# GYG1 – Glycogenin 1 in Sus scrofa

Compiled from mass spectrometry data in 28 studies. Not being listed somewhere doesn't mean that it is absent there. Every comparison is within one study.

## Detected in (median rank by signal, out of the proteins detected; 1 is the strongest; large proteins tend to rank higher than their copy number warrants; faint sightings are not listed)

- left atrium	rank 250 of 5200 (1 study)
- skeletal muscle	rank 120 of 780 (1 study)
- left ventricle	rank 300 of 5000 (1 study)
- right atrium	rank 330 of 5200 (1 study)
- fermented sausage (Sus scrofa with Lactococcus lactis)	rank 220 of 1900 (1 study)
- skeletal muscle	rank 220 of 1900 (2 studies, 190 to 250)
- lung	rank 350 of 4200 (2 studies, 260 to 430)
- artery	rank 260 of 2100 (1 study)
- heart	rank 300 of 2400 (1 study)
- right ventricle	rank 470 of 5000 (1 study)
- heart left ventricle	rank 330 of 2400 (2 studies, 310 to 360)
- lung	rank 680 of 4600 (1 study)
- lung upper lobe	rank 540 of 2900 (1 study)
- lung lower lobe	rank 580 of 3200 (1 study)
- airway leukocytes	rank 510 of 2400 (1 study)
- longissimus dorsi muscle	rank 1100 of 5100 (1 study)
- peripheral blood mononuclear cells	rank 930 of 2800 (1 study)
- caudate nucleus	rank 1300 of 5100 (1 study)
- pancreas	rank 1400 of 6500 (2 studies, 1000 to 1800)
- cerebral cortex	rank 1400 of 4600 (1 study)
- pituitary gland	rank 1800 of 6400 (1 study)
- oocytes	rank 1100 of 1700 (1 study)
- breast	rank 1400 of 2200 (1 study)
- granulosa cells	rank 1800 of 3100 (1 study)
- kidney	rank 1900 of 3300 (1 study)
- liver	rank 2500 of 5600 (1 study)
- distal colon	rank 2200 of 3200 (1 study)
- pancreatic ductal organoids	rank 3600 of 8300 (1 study)
- anterior pituitary cells	rank 3100 of 6400 (1 study)
- endometrium	rank 3000 of 5100 (1 study)

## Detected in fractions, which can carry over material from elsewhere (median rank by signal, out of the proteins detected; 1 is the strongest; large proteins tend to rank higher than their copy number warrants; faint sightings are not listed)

- meat exudate, peptides below 10 kDa	rank 14 of 99 (1 study)
- heart, extracellular matrix	rank 50 of 530 (1 study)
- artery, decellularized extracellular matrix	rank 380 of 2400 (1 study)

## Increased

- born to hyperglycemic mothers vs born to normoglycemic mothers [liver of 3-day-old wild-type piglets]: 1.7× (n=9)
- 6 months vs 0 months old, large-body Lijiang pigs [longissimus dorsi muscle of large-body Lijiang pigs]: 14× (n=3)
- 6 months vs 0 months old, small-body Lijiang pigs [longissimus dorsi muscle of small-body Lijiang pigs]: 10× (n=3)

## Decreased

- storage at -2 C for 25 days vs fresh [exudate from pork longissimus lumborum muscle, peptides below 10 kDa]: quantified only in fresh (n=3)
- storage at 4 C for 15 days vs fresh [exudate from pork longissimus lumborum muscle, peptides below 10 kDa]: quantified only in fresh (n=3)
- storage at 10 C for 72 hours vs fresh [exudate from pork longissimus lumborum muscle, peptides below 10 kDa]: 2.4× (n=3)
- storage at 25 C for 15 hours vs fresh [exudate from pork longissimus lumborum muscle, peptides below 10 kDa]: 4.7× (n=3)
- Duchenne muscular dystrophy model (DMD exon 52 deletion) vs wild type [skeletal muscle (tibialis cranialis) of 3.5-month-old pigs]: 2.1× (n=3)